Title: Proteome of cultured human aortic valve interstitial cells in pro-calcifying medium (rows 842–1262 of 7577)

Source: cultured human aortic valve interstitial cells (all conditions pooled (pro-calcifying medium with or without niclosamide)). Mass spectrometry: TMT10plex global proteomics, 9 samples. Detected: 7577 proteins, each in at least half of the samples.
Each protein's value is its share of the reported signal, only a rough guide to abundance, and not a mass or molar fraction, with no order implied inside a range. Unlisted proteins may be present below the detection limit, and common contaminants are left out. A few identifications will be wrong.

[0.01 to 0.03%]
  AARS1 Alanine--tRNA ligase, cytoplasmic
  AASS Alpha-aminoadipic semialdehyde synthase, mitochondrial
  ABCE1 ATP-binding cassette sub-family E member 1
  ACAA1 3-ketoacyl-CoA thiolase, peroxisomal
  ACADM Medium-chain specific acyl-CoA dehydrogenase, mitochondrial
  ACIN1 Apoptotic chromatin condensation inducer in the nucleus
  ACOT9 Acyl-coenzyme A thioesterase 9, mitochondrial
  ACP2 Lysosomal acid phosphatase
  ACSF2 Medium-chain acyl-CoA ligase ACSF2, mitochondrial
  ACSS3 Acyl-CoA synthetase short-chain family member 3, mitochondrial
  ADAM9 Disintegrin and metalloproteinase domain-containing protein 9
  ADAMTSL1 ADAMTS-like protein 1
  ADD1 Alpha-adducin
  ADD3 Gamma-adducin
  AGK Acylglycerol kinase, mitochondrial
  AK2 Adenylate kinase 2, mitochondrial
  AK4 Adenylate kinase 4, mitochondrial
  AKR7A2 Aflatoxin B1 aldehyde reductase member 2
  ALAD Delta-aminolevulinic acid dehydratase
  ALCAM CD166 antigen
  ALDH4A1 Delta-1-pyrroline-5-carboxylate dehydrogenase, mitochondrial
  ALDH5A1 Succinate-semialdehyde dehydrogenase, mitochondrial
  ALG2 Alpha-1,3/1,6-mannosyltransferase ALG2
  ANXA7 Annexin A7
  AP1B1 AP-1 complex subunit beta-1
  AP2A2 AP-2 complex subunit alpha-2
  APEH Acylamino-acid-releasing enzyme
  APEX1 DNA repair nuclease/redox regulator APEX1
  API5 Apoptosis inhibitor 5
  APOL2 Apolipoprotein L2
  APRT Adenine phosphoribosyltransferase
  ARHGDIA Rho GDP-dissociation inhibitor 1
  ARMCX2 Armadillo repeat-containing X-linked protein 2
  ARPC1B Actin-related protein 2/3 complex subunit 1B
  ARSA Arylsulfatase A
  ASS1 Argininosuccinate synthase
  ATIC Bifunctional purine biosynthesis protein ATIC
  ATP5IF1 ATPase inhibitor, mitochondrial
  ATP6V1D V-type proton ATPase subunit D
  ATP6V1H V-type proton ATPase subunit H
  ATP8B1 Phospholipid-transporting ATPase IC
  ATP9A Probable phospholipid-transporting ATPase IIA
  ATPAF2 ATP synthase mitochondrial F1 complex assembly factor 2
  BCKDHA 2-oxoisovalerate dehydrogenase subunit alpha, mitochondrial
  BGN Biglycan
  BST1 ADP-ribosyl cyclase/cyclic ADP-ribose hydrolase 2
  BUB3 Mitotic checkpoint protein BUB3
  CAD Multifunctional protein CAD
  CAPZA1 F-actin-capping protein subunit alpha-1
  CASK Peripheral plasma membrane protein CASK
  CAT Catalase
  CAVIN2 Caveolae-associated protein 2
  CCAR2 Cell cycle and apoptosis regulator protein 2
  CCDC47 PAT complex subunit CCDC47
  CCN1 CCN family member 1
  CDC5L Cell division cycle 5-like protein
  CDH11 Cadherin-11
  CEP170 Centrosomal protein of 170 kDa
  CHCHD3 MICOS complex subunit MIC19
  CHD4 Chromodomain-helicase-DNA-binding protein 4
  CHID1 Chitinase domain-containing protein 1
  CLIC1 Chloride intracellular channel protein 1
  CLIC4 Chloride intracellular channel protein 4
  CLTB Clathrin light chain B
  CLU Clusterin
  CNN1 Calponin-1
  COL14A1 Collagen alpha-1(XIV) chain
  COL5A1 Collagen alpha-1(V) chain
  CPNE1 Copine-1
  CRAT Carnitine O-acetyltransferase
  CSRP1 Cysteine and glycine-rich protein 1
  CTSZ Cathepsin Z
  CUL4B Cullin-4B
  DAB2 Disabled homolog 2
  DAG1 Dystroglycan 1
  DBN1 Drebrin
  DBT Lipoamide acyltransferase component of branched-chain alpha-keto acid dehydrogenase complex, mitochondrial
  DDX21 Nucleolar RNA helicase 2
  DDX23 Probable ATP-dependent RNA helicase DDX23
  DDX39B Spliceosome RNA helicase DDX39B
  DDX46 Probable ATP-dependent RNA helicase DDX46
  DERL1 Derlin-1
  DHCR7 7-dehydrocholesterol reductase
  DHRS4 Dehydrogenase/reductase SDR family member 4
  DHX15 ATP-dependent RNA helicase DHX15
  DHX29 ATP-dependent RNA helicase DHX29
  DHX30 ATP-dependent RNA helicase DHX30
  DLG1 Disks large homolog 1
  DNAJB11 DnaJ homolog subfamily B member 11
  DNAJC10 DnaJ homolog subfamily C member 10
  DNASE2 Deoxyribonuclease-2-alpha
  DNM2 Dynamin-2
  DPP3 Dipeptidyl peptidase 3
  DSP Desmoplakin
  DYNC1LI1 Cytoplasmic dynein 1 light intermediate chain 1
  ECH1 Delta(3,5)-Delta(2,4)-dienoyl-CoA isomerase, mitochondrial
  EFTUD2 116 kDa U5 small nuclear ribonucleoprotein component
  EHD1 EH domain-containing protein 1
  EIF3D Eukaryotic translation initiation factor 3 subunit D
  EIF3E Eukaryotic translation initiation factor 3 subunit E
  EIF3G Eukaryotic translation initiation factor 3 subunit G
  EIF3L Eukaryotic translation initiation factor 3 subunit L
  EIF4A3 Eukaryotic initiation factor 4A-III
  EIF4E Eukaryotic translation initiation factor 4E
  EIF4G3 Eukaryotic translation initiation factor 4 gamma 3
  EIF5A/EIF5AL1 Eukaryotic translation initiation factor 5A-1
  ELAVL1 ELAV-like protein 1
  ELOB Elongin-B
  EMC1 ER membrane protein complex subunit 1
  EMD Emerin
  ENAH Protein enabled homolog
  ENG Endoglin
  EOGT EGF domain-specific O-linked N-acetylglucosamine transferase
  EPDR1 Mammalian ependymin-related protein 1
  ERAP1 Endoplasmic reticulum aminopeptidase 1
  ERAP2 Endoplasmic reticulum aminopeptidase 2
  ERC1 ELKS/Rab6-interacting/CAST family member 1
  ERGIC1 Endoplasmic reticulum-Golgi intermediate compartment protein 1
  ERLEC1 Endoplasmic reticulum lectin 1
  ERLIN1 Erlin-1
  ERO1A ERO1-like protein alpha
  EXOC2 Exocyst complex component 2
  EXOC4 Exocyst complex component 4
  EXOC5 Exocyst complex component 5
  EXOC7 Exocyst complex component 7
  EXOC8 Exocyst complex component 8
  FAF2 FAS-associated factor 2
  FAHD1 Oxaloacetate tautomerase FAHD1, mitochondrial
  FAM120A Constitutive coactivator of PPAR-gamma-like protein 1
  FHL1 Four and a half LIM domains protein 1
  FLII Protein flightless-1 homolog
  FTSJ3 pre-rRNA 2'-O-ribose RNA methyltransferase FTSJ3
  FUBP3 Far upstream element-binding protein 3
  G3BP1 Ras GTPase-activating protein-binding protein 1
  G3BP2 Ras GTPase-activating protein-binding protein 2
  GALNT7 N-acetylgalactosaminyltransferase 7
  GAR1 H/ACA ribonucleoprotein complex subunit 1
  GART Trifunctional purine biosynthetic protein adenosine-3
  GFM1 Elongation factor G, mitochondrial
  GLB1 Beta-galactosidase
  GLO1 Lactoylglutathione lyase
  GNAS Guanine nucleotide-binding protein G(s) subunit alpha isoforms XLas
  GOLGA2 Golgin subfamily A member 2
  GOLGA3 Golgin subfamily A member 3
  GOLGA5 Golgin subfamily A member 5
  GOLIM4 Golgi integral membrane protein 4
  GOPC Golgi-associated PDZ and coiled-coil motif-containing protein
  GPC1 Glypican-1
  GRN Progranulin
  GRPEL1 GrpE protein homolog 1, mitochondrial
  GSS Glutathione synthetase
  GTF2F2 General transcription factor IIF subunit 2
  GTPBP4 GTP-binding protein 4
  H2BC21/H2BC3/H2BC17/… Histone H2B type 2-E
  HDAC2 Histone deacetylase 2
  HDGF Hepatoma-derived growth factor
  HGS Hepatocyte growth factor-regulated tyrosine kinase substrate
  HIBADH 3-hydroxyisobutyrate dehydrogenase, mitochondrial
  HMGCL Hydroxymethylglutaryl-CoA lyase, mitochondrial
  HNRNPDL Heterogeneous nuclear ribonucleoprotein D-like
  HNRNPH3 Heterogeneous nuclear ribonucleoprotein H3
  HNRNPUL1 Heterogeneous nuclear ribonucleoprotein U-like protein 1
  HPCAL1/HPCA Hippocalcin-like protein 1
  HSD17B11 Estradiol 17-beta-dehydrogenase 11
  HUWE1 E3 ubiquitin-protein ligase HUWE1
  IDH3B Isocitrate dehydrogenase [NAD] subunit beta, mitochondrial
  ILVBL 2-hydroxyacyl-CoA lyase 2
  IMPDH2 Inosine-5'-monophosphate dehydrogenase 2
  ITGA3 Integrin alpha-3
  ITGA5 Integrin alpha-5
  ITGA8 Integrin alpha-8
  KHDRBS1 KH domain-containing, RNA-binding, signal transduction-associated protein 1
  KLC1 Kinesin light chain 1
  LARP1 La-related protein 1
  LEMD2 LEM domain-containing protein 2
  LMAN2 Vesicular integral-membrane protein VIP36
  LMF2 Lipase maturation factor 2
  LMOD1 Leiomodin-1
  LOXL2 Lysyl oxidase homolog 2
  LPCAT2 Lysophosphatidylcholine acyltransferase 2
  LRRC47 Leucine-rich repeat-containing protein 47
  LRRFIP1 Leucine-rich repeat flightless-interacting protein 1
  LTA4H Leukotriene A-4 hydrolase
  LTBP1 Latent-transforming growth factor beta-binding protein 1
  LUZP1 Leucine zipper protein 1
  MAGED2 Melanoma-associated antigen D2
  MAN1B1 Endoplasmic reticulum mannosyl-oligosaccharide 1,2-alpha-mannosidase
  MAOA Amine oxidase [flavin-containing] A
  MAPK1 Mitogen-activated protein kinase 1
  MAPRE1 Microtubule-associated protein RP/EB family member 1
  MCAT Malonyl-CoA-acyl carrier protein transacylase, mitochondrial
  MCCC2 Methylcrotonoyl-CoA carboxylase beta chain, mitochondrial
  ME1 NADP-dependent malic enzyme
  MESD LRP chaperone MESD
  MFN2 Mitofusin-2
  MGST1 Microsomal glutathione S-transferase 1
  MICAL2 [F-actin]-monooxygenase MICAL2
  MICU1 Calcium uptake protein 1, mitochondrial
  MIPEP Mitochondrial intermediate peptidase
  MLEC Malectin
  MMP2 72 kDa type IV collagenase
  MMUT Methylmalonyl-CoA mutase, mitochondrial
  MPV17 Mitochondrial inner membrane protein Mpv17
  MRPL11 Large ribosomal subunit protein uL11m
  MRPL12 Large ribosomal subunit protein bL12m
  MRPL24 Large ribosomal subunit protein uL24m
  MRPS15 Small ribosomal subunit protein uS15m
  MRPS27 Small ribosomal subunit protein mS27
  MRPS7 Small ribosomal subunit protein uS7m
  MTA2 Metastasis-associated protein MTA2
  MX2 Interferon-induced GTP-binding protein Mx2
  MXRA8 Matrix remodeling-associated protein 8
  MYBBP1A Myb-binding protein 1A
  MYH14 Myosin-14
  MYO18A Unconventional myosin-XVIIIa
  NAA15 N-alpha-acetyltransferase 15, NatA auxiliary subunit
  NAMPT Nicotinamide phosphoribosyltransferase
  NAP1L1 Nucleosome assembly protein 1-like 1
  NAPA Alpha-soluble NSF attachment protein
  NARS1 Asparagine--tRNA ligase, cytoplasmic
  NCEH1 Neutral cholesterol ester hydrolase 1
  NCKAP1 Nck-associated protein 1
  NCLN BOS complex subunit NCLN
  NCSTN Nicastrin
  NDUFA8 NADH dehydrogenase [ubiquinone] 1 alpha subcomplex subunit 8
  NDUFA9 NADH dehydrogenase [ubiquinone] 1 alpha subcomplex subunit 9, mitochondrial
  NDUFB4 NADH dehydrogenase [ubiquinone] 1 beta subcomplex subunit 4
  NDUFC2/NDUFC2-KCTD14 NADH dehydrogenase [ubiquinone] 1 subunit C2
  NDUFS2 NADH dehydrogenase [ubiquinone] iron-sulfur protein 2, mitochondrial
  NDUFS7 NADH dehydrogenase [ubiquinone] iron-sulfur protein 7, mitochondrial
  NFS1 Cysteine desulfurase
  NNMT Nicotinamide N-methyltransferase
  NOP2 28S rRNA (cytosine(4447)-C(5))-methyltransferase
  NOP58 Nucleolar protein 58
  NQO1 NAD(P)H dehydrogenase [quinone] 1
  NUCB2 Nucleobindin-2
  NUDC Nuclear migration protein nudC
  NUDT21 Cleavage and polyadenylation specificity factor subunit 5
  NUP153 Nuclear pore complex protein Nup153
  NUP205 Nuclear pore complex protein Nup205
  NUP93 Nuclear pore complex protein Nup93
  NUP98 Nuclear pore complex protein Nup98-Nup96
  OCIAD1 OCIA domain-containing protein 1
  OCIAD2 OCIA domain-containing protein 2
  OPTN Optineurin
  P3H3 Prolyl 3-hydroxylase 3
  PABPC4 Polyadenylate-binding protein 4
  PAFAH1B1 Platelet-activating factor acetylhydrolase IB subunit beta
  PALS2 Protein PALS2
  PARP1 Poly [ADP-ribose] polymerase 1
  PARP4 Protein mono-ADP-ribosyltransferase PARP4
  PARVA Alpha-parvin
  PC Pyruvate carboxylase, mitochondrial
  PCBP2 Poly(rC)-binding protein 2
  PCK2 Phosphoenolpyruvate carboxykinase [GTP], mitochondrial
  PCMT1 Protein-L-isoaspartate(D-aspartate) O-methyltransferase
  PDCD11 Protein RRP5 homolog
  PDHX Pyruvate dehydrogenase protein X component, mitochondrial
  PDLIM7 PDZ and LIM domain protein 7
  PDPR Pyruvate dehydrogenase phosphatase regulatory subunit, mitochondrial
  PEBP1 Phosphatidylethanolamine-binding protein 1
  PFKM ATP-dependent 6-phosphofructokinase, muscle type
  PGM3 Phosphoacetylglucosamine mutase
  PGRMC2 Membrane-associated progesterone receptor component 2
  PHLDB1 Pleckstrin homology-like domain family B member 1
  PIP4K2B Phosphatidylinositol 5-phosphate 4-kinase type-2 beta
  PLAT Tissue-type plasminogen activator
  PMPCA Mitochondrial-processing peptidase subunit alpha
  PNMA2 Paraneoplastic antigen Ma2
  PNN Pinin
  PNPLA6 Patatin-like phospholipase domain-containing protein 6
  PPIF Peptidyl-prolyl cis-trans isomerase F, mitochondrial
  PPP1CA Serine/threonine-protein phosphatase PP1-alpha catalytic subunit
  PPP2R1A Serine/threonine-protein phosphatase 2A 65 kDa regulatory subunit A alpha isoform
  PRAF2 PRA1 family protein 2
  PRDX2 Peroxiredoxin-2
  PRDX4 Peroxiredoxin-4
  PRKACA cAMP-dependent protein kinase catalytic subunit alpha
  PRKAR2A cAMP-dependent protein kinase type II-alpha regulatory subunit
  PRMT1 Protein arginine N-methyltransferase 1
  PRPF19 Pre-mRNA-processing factor 19
  PRPF40A Pre-mRNA-processing factor 40 homolog A
  PRSS23 Serine protease 23
  PSMA2 Proteasome subunit alpha type-2
  PSMA6 Proteasome subunit alpha type-6
  PSMB4 Proteasome subunit beta type-4
  PSMC3 26S proteasome regulatory subunit 6A
  PSMC4 26S proteasome regulatory subunit 6B
  PSMC5 26S proteasome regulatory subunit 8
  PSMC6 26S proteasome regulatory subunit 10B
  PSMD14 26S proteasome non-ATPase regulatory subunit 14
  PSMD4 26S proteasome non-ATPase regulatory subunit 4
  PSMD5 26S proteasome non-ATPase regulatory subunit 5
  PSMD7 26S proteasome non-ATPase regulatory subunit 7
  PSMD8 26S proteasome non-ATPase regulatory subunit 8
  PSME2 Proteasome activator complex subunit 2
  PTGES2 Prostaglandin E synthase 2
  PTGFRN Prostaglandin F2 receptor negative regulator
  PTPN1 Tyrosine-protein phosphatase non-receptor type 1
  PTTG1IP Pituitary tumor-transforming gene 1 protein-interacting protein
  PUM3 Pumilio homolog 3
  PURA Transcriptional activator protein Pur-alpha
  PXDN Peroxidasin homolog
  PYCR1 Pyrroline-5-carboxylate reductase 1, mitochondrial
  PYCR2 Pyrroline-5-carboxylate reductase 2
  RAB11B Ras-related protein Rab-11B
  RAB13 Ras-related protein Rab-13
  RAB14 Ras-related protein Rab-14
  RAB5C Ras-related protein Rab-5C
  RAN GTP-binding nuclear protein Ran
  RANGAP1 Ran GTPase-activating protein 1
  RBM14 RNA-binding protein 14
  RCN3 Reticulocalbin-3
  RDH14 Retinol dehydrogenase 14
  RECK Reversion-inducing cysteine-rich protein with Kazal motifs
  RHOG Rho-related GTP-binding protein RhoG
  RMDN1 Regulator of microtubule dynamics protein 1
  RMDN3 Regulator of microtubule dynamics protein 3
  RNF213 E3 ubiquitin-protein ligase RNF213
  RO60 RNA-binding protein RO60
  ROCK2 Rho-associated protein kinase 2
  RPL27A Large ribosomal subunit protein uL15
  RPL30 Large ribosomal subunit protein eL30
  RPL37 Large ribosomal subunit protein eL37
  RPLP2 Large ribosomal subunit protein P2
  RPS12 Small ribosomal subunit protein eS12
  RPS14 Small ribosomal subunit protein uS11
  RPS25 Small ribosomal subunit protein eS25
  RRAS Ras-related protein R-Ras
  RRS1 Ribosome biogenesis regulatory protein homolog
  RSU1 Ras suppressor protein 1
  RTRAF RNA transcription, translation and transport factor protein
  RUVBL2 RuvB-like 2
  SAE1 SUMO-activating enzyme subunit 1
  SAFB Scaffold attachment factor B1
  SAR1A Small COPII coat GTPase SAR1A
  SART1 U4/U6.U5 tri-snRNP-associated protein 1
  SCFD1 Sec1 family domain-containing protein 1
  SCPEP1 Retinoid-inducible serine carboxypeptidase
  SEC11A Signal peptidase complex catalytic subunit SEC11A
  SEC16A Protein transport protein Sec16A
  SEC23IP SEC23-interacting protein
  SEC24C Protein transport protein Sec24C
  SEC62 Translocation protein SEC62
  SEC63 Translocation protein SEC63 homolog
  SELENBP1 Methanethiol oxidase
  SERPINB1 Leukocyte elastase inhibitor
  SF3A3 Splicing factor 3A subunit 3
  SFXN1 Sideroflexin-1
  SFXN3 Sideroflexin-3
  SH3BGRL Adapter SH3BGRL
  SKP1 S-phase kinase-associated protein 1
  SLC25A12 Electrogenic aspartate/glutamate antiporter SLC25A12, mitochondrial
  SLC25A13 Electrogenic aspartate/glutamate antiporter SLC25A13, mitochondrial
  SLC38A2 Sodium-coupled neutral amino acid symporter 2
  SLC3A2 Amino acid transporter heavy chain SLC3A2
  SLIT1 Slit homolog 1 protein
  SLMAP Sarcolemmal membrane-associated protein
  SLTM SAFB-like transcription modulator
  SMARCA5 SWI/SNF-related matrix-associated actin-dependent regulator of chromatin subfamily A member 5
  SMC1A Structural maintenance of chromosomes protein 1A
  SMC3 Structural maintenance of chromosomes protein 3
  SMPD1 Sphingomyelin phosphodiesterase
  SNRNP70 U1 small nuclear ribonucleoprotein 70 kDa
  SNRPA U1 small nuclear ribonucleoprotein A
  SNRPG/SNRPGP15 Small nuclear ribonucleoprotein G
  SNTB2 Beta-2-syntrophin
  SNX1 Sorting nexin-1
  SNX6 Sorting nexin-6
  SON Protein SON
  SPCS3 Signal peptidase complex subunit 3
  SPECC1 Cytospin-B
  SPTLC1 Serine palmitoyltransferase 1
  SQSTM1 Sequestosome-1
  SRP54 Signal recognition particle subunit SRP54
  SRP68 Signal recognition particle subunit SRP68
  SRP72 Signal recognition particle subunit SRP72
  SRPRB Signal recognition particle receptor subunit beta
  SRRM2 Serine/arginine repetitive matrix protein 2
  SRRT Serrate RNA effector molecule homolog
  SRSF1 Serine/arginine-rich splicing factor 1
  SRSF4 Serine/arginine-rich splicing factor 4
  STOML2 Stomatin-like protein 2, mitochondrial
  STRAP Serine-threonine kinase receptor-associated protein
  STXBP3 Syntaxin-binding protein 3
  SUPT16H FACT complex subunit SPT16
  SURF6 Surfeit locus protein 6
  SWAP70 Switch-associated protein 70
  TAF15 TATA-binding protein-associated factor 2N
  TAP2 Antigen peptide transporter 2
  TARS1 Threonine--tRNA ligase 1, cytoplasmic
  TAX1BP1 Tax1-binding protein 1
  TBL2 Transducin beta-like protein 2
  TCERG1 Transcription elongation regulator 1
  TJP2 Tight junction protein 2
  TLN2 Talin-2
  TMED10 Transmembrane emp24 domain-containing protein 10
  TMED7 Transmembrane emp24 domain-containing protein 7
  TMEM30A Cell cycle control protein 50A
  TMOD3 Tropomodulin-3
  TMX3 Protein disulfide-isomerase TMX3
  TNKS1BP1 182 kDa tankyrase-1-binding protein
  TPD52L2 Tumor protein D54
  TRIM25 E3 ubiquitin/ISG15 ligase TRIM25
  TSG101 Tumor susceptibility gene 101 protein
  TST Thiosulfate sulfurtransferase
  TUBB6 Tubulin beta-6 chain
  TXNDC12 Thioredoxin domain-containing protein 12
  UBE2N/UBE2NL Ubiquitin-conjugating enzyme E2 N
  UBR4 E3 ubiquitin-protein ligase UBR4
  UPF1 Regulator of nonsense transcripts 1
  UQCRFS1/UQCRFS1P1 Cytochrome b-c1 complex subunit Rieske, mitochondrial
  USP14 Ubiquitin carboxyl-terminal hydrolase 14
  USP7 Ubiquitin carboxyl-terminal hydrolase 7
  VAMP7 Vesicle-associated membrane protein 7
  VASP Vasodilator-stimulated phosphoprotein
  WASHC5 WASH complex subunit 5
  XPO1 Exportin-1
  YBX1 Y-box-binding protein 1
  YWHAB 14-3-3 protein beta/alpha
  ZYX Zyxin